# Chaetomium thermophilum Mitochondrial protein import protein mas5-like protein (CTHT_0067190)

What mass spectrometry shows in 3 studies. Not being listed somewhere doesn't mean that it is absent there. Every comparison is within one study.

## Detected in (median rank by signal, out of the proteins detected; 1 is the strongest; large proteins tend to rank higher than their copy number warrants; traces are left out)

- cultured cells [rank 360 of 5000 (1 study)]
- mycelium [rank 350 of 3700 (1 study)]

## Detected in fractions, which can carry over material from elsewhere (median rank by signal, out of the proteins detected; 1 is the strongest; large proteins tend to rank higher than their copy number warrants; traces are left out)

- cultured cells, high-molecular-weight SEC fractions [rank 270 of 3000 (1 study)]